## Escherichia coli mraZ Transcriptional regulator MraZ

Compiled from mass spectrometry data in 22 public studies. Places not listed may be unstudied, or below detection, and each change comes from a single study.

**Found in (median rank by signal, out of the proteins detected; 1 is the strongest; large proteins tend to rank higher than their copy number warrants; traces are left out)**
- biofilm | no. 1200 of 2400 (1 study)
- cultured cells | no. 1300 of 2200 (16 studies, middle half 930 to 1500)
- cultured cells (Escherichia coli with Escherichia phage hildybeyeler) | no. 1400 of 2400 (1 study)
- cultured cells (Escherichia coli with Escherichia virus T7) | no. 1900 of 2700 (1 study)

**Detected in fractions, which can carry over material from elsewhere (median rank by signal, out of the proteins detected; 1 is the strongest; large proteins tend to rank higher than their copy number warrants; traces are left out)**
- cultured cells, insoluble fraction | no. 440 of 2200 (1 study)

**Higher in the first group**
- CP4-57 prophage deletion vs wild type, mid-log in LB — Escherichia coli BW25113 cultures — 1.6-fold (n=3)
- ssrA deletion vs wild type, mid-log in LB — Escherichia coli BW25113 cultures — 1.6-fold (n=3)
- early stationary phase vs exponential phase — Escherichia coli K-12 DH5α cells grown in M9LB medium — 1.5-fold (n=3)
- Resc4 expression vs natural metC expression — soluble fraction of E. coli delta metC cells grown in minimal medium to stationary phase — 2.3-fold (n=3)

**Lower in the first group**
- exponential phase vs lag phase — Escherichia coli K-12 DH5α cells grown in M9LB medium — 1.4-fold (n=3)
- hfq deletion vs wild type — Escherichia coli K-12 MG1655 cells grown in Gutnick minimal medium and nitrogen-starved for 24 h — 1.9-fold (n=3)

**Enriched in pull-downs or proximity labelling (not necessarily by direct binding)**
- DXPS-ABP 1 adduct pull-down vs biotin control — pull-downs from Escherichia coli MG1655 lysate with immobilized DXPS-ABP 1 adducts — 2.1-fold (n=3, technical repeats)